SPBC36.02c – Uncharacterized transporter C36.02c, Schizosaccharomyces pombe

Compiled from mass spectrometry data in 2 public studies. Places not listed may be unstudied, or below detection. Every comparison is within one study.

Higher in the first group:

Schizosaccharomyces pombe whole-cell lysates | phosphate-free medium for 4 h vs before starvation | 1.5x
Schizosaccharomyces pombe whole-cell lysates | phosphate-free medium for 8 h vs before starvation | 1.6x
Schizosaccharomyces pombe whole-cell lysates | phosphate-free medium for 12 h vs before starvation | 1.6x
Schizosaccharomyces pombe whole-cell lysates | phosphate-free medium for 24 h vs before starvation | 1.5x
culture medium of Schizosaccharomyces pombe cells grown in defined synthetic medium for 12 h | phosphate starvation for 12 h vs phosphate-replete medium | 4.3x (n=3)